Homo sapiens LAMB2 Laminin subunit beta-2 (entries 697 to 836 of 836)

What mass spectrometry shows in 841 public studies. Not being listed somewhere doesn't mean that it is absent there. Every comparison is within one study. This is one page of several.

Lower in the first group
human Caco-2 cells; TNFa-mix vs untreated: 1.9× (n=6)
human Calu-3 cells; SARS-CoV-2 infection (24 h) vs mock: 1.8× (n=3)
brain microvessels isolated from post-mortem human cortex; development group (neonates and infants) vs children and adults: 1.7× (n=10)
cerebrospinal fluid from human patients; subarachnoid hemorrhage vs control: 1.5× (n=4)
extracellular vesicles isolated from the interstitium of human colon tissue; colon tumour vs non-tumour mucosa: 1.8× (n=10)
formalin-fixed paraffin-embedded tissue from colorectal cancer patients; primary colorectal cancer tumour vs normal colon tissue: 3.3× (n=16)
colon tissue of patients with metastatic colorectal cancer; primary colorectal carcinoma vs normal adjacent mucosa: 7.1× (n=4)
colon tissue from colorectal cancer patients; colorectal cancer tumor vs adjacent normal tissue: 4.6× (n=45)
colorectal adenocarcinoma tissue of colorectal cancer patients vs colonic mucosa of colorectal cancer patients; colorectal adenocarcinoma vs matched benign colonic mucosa: 2.7× (n=15)
10-week cortical organoids differentiated from human induced pluripotent stem cells vs human induced pluripotent stem cells (UCLiOO017-A-1 line); cortical organoids (IDMA medium) vs undifferentiated iPSCs: quantified only in iPSC (n=3)
cultured human cells (FamC set); Torin plus CK2 inhibitor vs Torin alone: 1.5× (n=4)
cultured human cells (FamB set); Torin plus CK2 inhibitor vs Torin alone: 1.4× (n=4)
human neocortex-derived neuroepithelial stem cell cultures; 30 days of differentiation vs undifferentiated stem cells: 2.3× (n=3)
human neocortex-derived neuroepithelial stem cell cultures; 60 days of differentiation vs undifferentiated stem cells: 2.9× (n=3)
human neocortex-derived neuroepithelial stem cell cultures; 90 days of differentiation vs undifferentiated stem cells: 4.5× (n=3)
human neocortex-derived neuroepithelial stem cell cultures; 120 days of differentiation vs undifferentiated stem cells: 3.4× (n=2)
embryoid bodies differentiated from human hi12 iPSCs vs human hi12 induced pluripotent stem cells; embryoid bodies vs iPSCs: 3.8× (n=3)
embryoid bodies differentiated from human H9 embryonic stem cells vs human H9 embryonic stem cells; embryoid body differentiation vs undifferentiated stem cells: 2.2× (n=3)
embryoid bodies differentiated from human HS980 embryonic stem cells vs human HS980 embryonic stem cells; embryoid body differentiation vs undifferentiated stem cells: 2.1× (n=3)
microdissected parenchymal regions of pancreas from pancreatic ductal adenocarcinoma patients; neoplastic parenchyma vs histologically healthy acinar parenchyma: 1.7× (n=9)
human HCT-116 colon cancer cells; CB039 (24 h) vs DMSO: 4.6× (n=4)
human HCT-116 colon cancer cells; CB093 (24 h) vs DMSO: 2.6× (n=4)
human HEK293 cells; BI03058451 (1 µM, 24 h) vs DMSO: 3.1× (n=3)
human HEK293 cells; cycloheximide (100 µg/ml, 24 h) vs DMSO: 2.8× (n=3)
human HEK293 cells; CC-885 (1 µM, 24 h) vs DMSO: 2.7× (n=3)
human HEK293 wild-type cells; hypoxia (1% O2, 1 week) vs normoxia (21% O2): 3.7× (n=3)
hepatic progenitor cells (day 9 of differentiation) derived from human embryonic stem cells; HNF4A DNA-binding domain deletion vs wild type, at day 9: 4.7× (n=4)
immature hepatocytes (day 16 of differentiation) derived from human embryonic stem cells; HNF4A DNA-binding domain deletion vs wild type, at day 16: 3.2× (n=4)
human HFF-1 foreskin fibroblast cells; monkeypox virus infection (24 h) vs mock infection (24 h): 8.4× (n=5)
human HFFF-TERT fibroblasts; vaccinia virus 12 h vs 18 h mock: 1.5× (n=3)
human HFFF-TERT fibroblasts; vaccinia virus 18 h vs 18 h mock: 1.9× (n=3)
human HFFF-TERT telomerase-immortalised foreskin fibroblasts; MVA infection (4 h) vs mock-infected: 1.7× (n=2)
human HFFF-TERT telomerase-immortalised foreskin fibroblasts; MVA infection (8 h) vs mock-infected: 2.2× (n=2)
human HFFF-TERT telomerase-immortalised foreskin fibroblasts; MVA infection (12 h) vs mock-infected: 2.4× (n=2)
human HFFF-TERT telomerase-immortalised foreskin fibroblasts; MVA infection with cytosine arabinoside (18 h) vs mock-infected: 2.1× (n=2)
human HMC3 microglial cells; narciclasine (24 h) vs DMSO: 3.3× (n=3)
proliferative early-passage human IMR90 lung fibroblasts; DMAG-17 (3 days) vs untreated: 1.8× (n=3)
proliferative early-passage human IMR90 lung fibroblasts; hydrogen peroxide (2 h, lysed 24 h later) vs untreated: 1.6× (n=3)
H9 human embryonic stem cells differentiating into induced neurons by NGN2 induction; day 1 vs day 0 of neuronal differentiation: 1.8× (n=2)
H9 human embryonic stem cells differentiating into induced neurons by NGN2 induction; day 2 vs day 0 of neuronal differentiation: 3.2× (n=2)
H9 human embryonic stem cells differentiating into induced neurons by NGN2 induction; day 4 vs day 0 of neuronal differentiation: 1.9× (n=2)
H9 human embryonic stem cells differentiating into induced neurons by NGN2 induction; day 6 vs day 0 of neuronal differentiation: 3× (n=2); this study has 3 more such comparisons
human iPSC-derived cells carrying doxycycline-inducible NGN2, cultured feeder-free; day 7 of neuronal induction vs undifferentiated iPSCs: quantified only in iPSC (n=3)
human iPSC-derived cells carrying doxycycline-inducible NGN2, cultured feeder-free; day 14 of neuronal induction vs undifferentiated iPSCs: 1.9× (n=3)
human induced pluripotent stem cells 201B7 vs human dermal fibroblasts HDF1388 in culture; iPSC 201B7 vs parental dermal fibroblasts: 3.4× (n=3)
human KOLF2.1J iPSCs differentiated into neurons in culture; day 3 of neuronal differentiation vs undifferentiated iPSCs: 1.9× (n=5)
human KOLF2.1J iPSCs differentiated into neurons in culture; day 7 of neuronal differentiation vs undifferentiated iPSCs: 6.5× (n=5)
human KOLF2.1J iPSCs differentiated into neurons in culture; day 10 of neuronal differentiation vs undifferentiated iPSCs: 7.2× (n=5)
human KOLF2.1J iPSCs differentiated into neurons in culture; day 14 of neuronal differentiation vs undifferentiated iPSCs: 13× (n=5); this study has 2 more such comparisons
human NGN3-inducible iPSC-derived neurons (NGN3m line) differentiated in culture; day 1 vs day 0 of doxycycline-induced NGN3 differentiation: quantified only in Day 0 (n=3)
human NGN3-inducible iPSC-derived neurons (NGN3m line) differentiated in culture; day 3 vs day 0 of doxycycline-induced NGN3 differentiation: quantified only in Day 0 (n=3)
human NGN3-inducible iPSC-derived neurons (NGN3m line) differentiated in culture; day 5 vs day 0 of doxycycline-induced NGN3 differentiation: quantified only in Day 0 (n=3)
human Ff-I01 iPSCs differentiated into hepatocyte-like cells in 2D culture; day 4 of differentiation vs day 0 iPSCs: 1.6× (n=2)
human Ff-I01 iPSCs differentiated into hepatocyte-like cells in 2D culture; day 7 of differentiation vs day 0 iPSCs: 1.6× (n=3)
human Ff-I01 iPSCs differentiated into hepatocyte-like cells in 2D culture; day 9 of differentiation vs day 0 iPSCs: 2.2× (n=3)
human Ff-I01 iPSCs differentiated into hepatocyte-like cells in 2D culture; day 11 of differentiation vs day 0 iPSCs: 1.6× (n=3)
human JMSU1 bladder cancer cells; erdafitinib-resistant vs parental: 1.9× (n=3)
human K029A melanoma cells; chronic BRAF-inhibitor resistant vs parental, both DMSO-treated: 2.5× (n=3)
human K029A melanoma cells; pitavastatin plus GGPP vs pitavastatin alone, in BRAF-inhibitor resistant cells: 1.9× (n=3)
adjacent non-tumour kidney tissue from patients with chromophobe renal cell carcinoma; chromophobe renal cell carcinoma tumour vs adjacent healthy kidney tissue: 6.1× (n=10)
kidney organoids differentiated from human induced pluripotent stem cells; day 34 vs day 22 of differentiation: 5.2× (n=3)
liver tissue of patients with metastatic colorectal cancer vs colon tissue of patients with metastatic colorectal cancer; liver metastasis vs normal adjacent colon mucosa: 7.2× (n=4)
lung tissue of non-small cell lung cancer patients; lung tumor vs normal tumor-adjacent tissue: 4.8× (n=25)
membrane proteins from human lung adenocarcinoma cell lines; CL1-5 cell line vs CL1-0 cell line: quantified only in CL1-0 (n=3)
airway cells laser-microdissected from human lung tissue sections; fibrotic honeycomb airways vs non-fibrotic control airways: 2.6× (n=6)
early-stage non-small cell lung cancer tumours; large cell carcinoma vs adenocarcinoma: 1.3× (n=22)
soluble nuclear fraction of human MB135 myoblasts with inducible PABPN1 Ala16; doxycycline-induced expanded PABPN1 (Ala16) vs vehicle: 1.8× (n=3)
human MCF7 breast cancer cells; tamoxifen-resistant (TAMR) vs parental, both serum-starved and unstimulated: 2.2× (n=3)
human MD55A3 melanoma cells; IFNγ (250 U/ml, 48 h) vs untreated: 6.8× (n=2)
serum-free culture medium of human MDA-MB-231 breast cancer cells; palbociclib (7 days) vs DMSO: 1.5× (n=3)
WHO grade I meningioma tumour tissue from patients; formalin-fixed paraffin-embedded vs fresh frozen preservation: 1.8× (n=8)
chromatin-enriched fraction of human H9 naive pluripotent stem cells; DNMT3L knockout vs wild type: 3.3× (n=3)
human NCI-H1944 lung adenocarcinoma cells; IFN-γ (24 h) vs no IFN-γ, both with negative control siRNA: 1.3× (n=3)
human NCI-H1944 lung adenocarcinoma cells; IFN-γ (24 h) vs no IFN-γ, both with PTP4A1 siRNA: 1.4× (n=3)
primary human hepatocytes in culture; diclofenac (6 h) vs untreated: 1.5× (n=3)
primary human hepatocytes in culture; interleukin-6 plus diclofenac vs interleukin-6 alone (6 h): 1.6× (n=3)
human PSN1 pancreatic cancer cells; JNJ-64619178 plus indisulam (96 h) vs DMSO: 1.5× (n=8)
human RD embryonal rhabdomyosarcoma cells; STAU1 knockdown vs control: 2.5× (n=3)
human induced pluripotent stem cell-derived retinal pigment epithelium monolayers; 12 h after enzymatic dissociation vs undissociated monolayer: 1.5× (n=3)
human induced pluripotent stem cell-derived retinal pigment epithelium monolayers; 48 h after enzymatic dissociation vs undissociated monolayer: 1.7× (n=3)
in vitro differentiated human SGBS adipocytes; rosiglitazone vs DMSO (4 days): 1.5× (n=4)
in vitro differentiated human SGBS adipocytes; 10 µM TBBPS vs DMSO (4 days): 1.6× (n=4)
in vitro differentiated human SGBS adipocytes; rosiglitazone vs DMSO (8 days): 2× (n=3)
in vitro differentiated human SGBS adipocytes; 10 µM TBBPA vs DMSO (8 days): 1.5× (n=4); this study has 2 more such comparisons
human SH-SY5Y neuroblastoma cells; differentiation for 10 days vs undifferentiated, wild type: 2.3× (n=3)
skin biopsies of human volunteers and psoriasis patients; lesional vs normally looking skin of psoriasis patients: 2.4× (n=5)
human SUM159 breast cancer cells; MZ1-resistant vs parental: 3.6× (n=4)
human U251 glioblastoma cells under continuous temozolomide treatment; temozolomide for 6 days vs untreated: 1.7× (n=5)
human U251 glioblastoma cells under continuous temozolomide treatment; temozolomide for 10 days vs untreated: 1.7× (n=5)
human U251 glioblastoma cells under continuous temozolomide treatment; temozolomide for 21 days vs untreated: 2.8× (n=5)
human U-2 OS osteosarcoma cells; CPSF6 knockdown vs non-silencing control, both at 32 °C: 1.6× (n=4)
chromatin fraction of human U2OS cells; H2O2 (60 min) vs untreated: 1.8× (n=4)
uterine fibroid tissue from women undergoing surgery vs uterine myometrium tissue from women undergoing surgery for uterine fibroids; fibroid vs myometrium: 1.6× (n=39)
human VL-17A cells (HepG2 derivative overexpressing alcohol dehydrogenase and CYP2E1); 100 mM ethanol for 48 h vs untreated: 2.5× (n=5)

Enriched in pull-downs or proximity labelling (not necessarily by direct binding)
anti-HA pull-downs from human A549 cells constitutively expressing HA-tagged proteins; HA-calnexin pull-down vs HA tag alone, mock-infected: 170× (n=4)
StcE E447D mucin pull-downs from human Capan-2 pancreatic cancer cell lysate vs human Capan-2 pancreatic cancer cell lysate; StcE E447D pull-down vs unenriched lysate: 17× (n=3)
streptavidin pull-downs of biotinylated proteins from human MRC-5/hTERT lung fibroblasts expressing TurboID fusions; IFNAR1-TurboID vs Lyn11-GFP-TurboID, both with IFN-α2 for 60 min: quantified only in IFNAR1 60 min (n=3)
anti-MFN2 immunoprecipitations from human MShef11 embryonic stem cells vs anti-IgG control immunoprecipitations from human MShef11 embryonic stem cells; MFN2 pull-down vs IgG control pull-down, in wild-type cells: 2.7× (n=3)
StcE E447D mucin pull-downs from human OVCAR-3 ovarian cancer cell lysate vs human OVCAR-3 ovarian cancer cell lysate; StcE E447D pull-down vs unenriched lysate: 100× (n=3)
streptavidin pull-downs from human RCC4 clear cell renal carcinoma cells expressing TurboID fusions; HILPDA-TurboID pull-down vs NES-TurboID pull-down: quantified only in HILPDA bait (n=2)
StcE E447D mucin pull-downs from human SK-BR-3 breast cancer cell lysate vs human SK-BR-3 breast cancer cell lysate; StcE E447D pull-down vs unenriched lysate: 78× (n=3)

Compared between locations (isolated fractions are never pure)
Homo sapiens Achilles tendon; interfascicular matrix vs fascicles, old Achilles tendon: quantified only in AT IFM old (n=4)
Homo sapiens extracellular vesicles; adipocyte-fraction EVs vs stromal vascular fraction EVs: 18× higher (n=11)
Homo sapiens; primary adipocytes vs stromal vascular fraction: 5.9× higher (n=7)
guanidine-HCl extracts of thoracic aortic aneurysm tissue from patients; anion exchange late peak vs protein extract: 3× lower (n=3)
guanidine-HCl extracts of thoracic aortic aneurysm tissue from patients; anion exchange early peak vs protein extract: 5.6× lower (n=3)
Homo sapiens; cancer-associated fibroblasts vs cancer cell lines: 7.2× higher (n=3)
Homo sapiens cardiac progenitor cells extracellular vesicles; P1 subpopulation vs unfractionated bulk sEVs: 49× lower (n=4)
Homo sapiens cardiac progenitor cells extracellular vesicles; P2 subpopulation vs unfractionated bulk sEVs: 2.8× higher (n=4)
small extracellular vesicles from human cardiac progenitor cell cultures, SEC-separated; P1 vs P2 subpopulation: 140× lower (n=4)
small extracellular vesicles from human cardiac progenitor cell cultures, SEC-separated; P3 vs P2 subpopulation: 2.7× lower (n=4)
Homo sapiens; artery vs adjacent parenchyma, non-demented control: quantified only in Control artery (n=4)
cortical brain tissue of healthy adult humans; isolated cerebral vessels vs bulk cortical tissue: 30× higher (n=4)
Homo sapiens cerebrospinal fluid; extracellular vesicles vs input CSF: 6× higher (n=2, technical repeats)
laser-capture microdissected formalin-fixed lung tissue from humans; epithelium overlying fibroblastic foci vs IPF alveoli: 3.8× lower (n=11)
laser-microdissected epithelial cells from human fallopian tube lesions and high-grade serous carcinoma; FOXJ1-positive vs FOXJ1-negative epithelium: 2.7× lower (n=25)
Homo sapiens; fibroblastic focus vs adjacent alveoli: 2.8× lower (n=6)
Homo sapiens; fibroblasts vs iPSCs: 1.5× lower (n=3)
Homo sapiens; foreskin fibroblasts vs H9 embryonic stem cells: 1.4× lower (n=3)
Homo sapiens; foreskin fibroblasts vs HS980 embryonic stem cells: 1.5× lower (n=3)
Homo sapiens foreskin fibroblasts; nuclear vs cytoplasmic fraction, mock-infected: 2.8× lower (n=3)
Homo sapiens; tumor cell regions vs cancer-associated fibroblast regions: 2.8× lower (n=3)
human HEK293T cells expressing cleavable epitope-tagged REEP5; microsomes vs cell lysate: 2.6× higher (n=3)
human HEK293T cells expressing cleavable epitope-tagged SEC61b; microsomes vs cell lysate: 2× higher (n=3)
Homo sapiens; hepatic stellate cells vs hepatocytes: 9.8× higher (n=3)
Homo sapiens; HepG2 cells vs PH5CH hepatocytes: 7.4× higher (n=3)
Homo sapiens; HT-29 cells vs iPSCs: 7.1× lower (n=3)
Homo sapiens; KURAMOCHI vs NIHOVCAR3 cells: 2.3× higher (n=6)
Homo sapiens; KURAMOCHI vs CAOV3 cells: 7.6× higher (n=6)
Homo sapiens; liver sinusoidal endothelial cells vs hepatocytes: 4.5× higher (n=3)
laser-microdissected formalin-fixed paraffin-embedded lung sections from people with idiopathic pulmonary fibrosis; blood vessels vs alveoli: 7.1× higher (n=3)
extracellular vesicles from human MDA-MB-231 breast cancer cells; MoVes vs small EVs: 2.2× lower (n=3)
serum-free conditioned medium of human MRC5 lung fibroblasts; extracellular vesicle fraction vs soluble factor fraction: 5.1× higher (n=5)
Homo sapiens prefrontal cortex; large EVs vs small EVs, both from non-demented controls: quantified only in control small EVs (n=3, technical repeats)
Homo sapiens; RKO cells vs iPSCs: 13× lower (n=3)
Homo sapiens; skull vs pelvis: 3.1× higher (n=15)
Homo sapiens; skull vs vertebra: 2.5× higher (n=15)
Homo sapiens; tumor cell compartment vs stroma compartment, primary tumor: 45× lower (n=12)
Homo sapiens; subacromial bursa vs supraspinatus tendon: 1.8× higher (n=7)
Homo sapiens; whole adipose tissue vs stromal vascular fraction: 10× higher (n=7)